Staphylococcus aureus SAOUHSC_00253 – Uncharacterized protein

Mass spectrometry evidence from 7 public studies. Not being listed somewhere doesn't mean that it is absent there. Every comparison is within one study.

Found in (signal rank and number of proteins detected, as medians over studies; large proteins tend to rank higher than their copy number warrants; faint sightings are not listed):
• cultured cells: #630 of 1500 (5 studies, 360 to 950)

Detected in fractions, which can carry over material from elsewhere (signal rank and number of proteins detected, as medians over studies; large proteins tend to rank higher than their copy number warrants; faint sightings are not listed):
• cultured cells, culture medium: #180 of 620 (1 study)

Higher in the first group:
• monensin-resistant mutant 1 vs susceptible parent strain [Staphylococcus aureus USA300 JE2 strains grown in Mueller-Hinton broth]: 1.5x (n=2)
• monensin-resistant mutant 2 vs susceptible parent strain [Staphylococcus aureus USA300 JE2 strains grown in Mueller-Hinton broth]: 1.8x (n=2)

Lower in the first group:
• 3.13 µM I16 vs DMSO, exponential phase [Staphylococcus aureus NCTC 8325 cultures in exponential growth phase]: 2.1x (n=3)
• 3.13 µM I16 vs DMSO, stationary phase [Staphylococcus aureus NCTC 8325 cultures in stationary growth phase]: 2.6x (n=3)

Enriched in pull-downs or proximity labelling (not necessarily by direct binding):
• 3-005-P photoprobe pull-down vs DMSO [avidin pull-downs from Staphylococcus aureus NCTC 8325 cells]: 15x (n=3)
• 10 uM ML293 probe vs DMSO [probe-labelled lysate of Staphylococcus aureus NCTC 8325 cells, enriched on avidin beads]: 2.3x (n=4)